## 4F2 cell-surface antigen heavy chain (I79_023340) in Cricetulus griseus

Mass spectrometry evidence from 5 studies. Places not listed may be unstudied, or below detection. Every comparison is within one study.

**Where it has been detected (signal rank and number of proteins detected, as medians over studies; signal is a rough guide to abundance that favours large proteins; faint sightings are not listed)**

* CHO-K1GS cells — #100 of 4700 (1 study)
* CHO-K1 cells — #350 of 3700 (4 studies, 300 to 360)

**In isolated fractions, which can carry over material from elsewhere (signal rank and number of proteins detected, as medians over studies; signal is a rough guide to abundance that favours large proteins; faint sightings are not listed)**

* CHO cells, subcellular fractions pooled — #170 of 4600 (1 study)
* CHO-K1 cells, microvesicles — #48 of 300 (1 study)
* CHO-K1 cells, extracellular vesicles — #59 of 280 (1 study)

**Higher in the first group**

* CHO-K1 suspension cells from bioreactor cultures; late death phase vs logarithmic phase: 4.2× (n=2)
* non-antibody-producing CHO-K1GS cells grown in shake-flask culture; stationary phase (168 h) vs exponential growth phase (96 h): 1.5× (n=4)

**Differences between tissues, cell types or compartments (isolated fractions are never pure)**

* Cricetulus griseus CHO-K1 cells; small extracellular vesicles vs microvesicles, late death phase: 26× lower (n=2)
* Cricetulus griseus CHO-K1 cells; small extracellular vesicles vs soluble host cell protein, late death phase: quantified only in EV late death (n=2)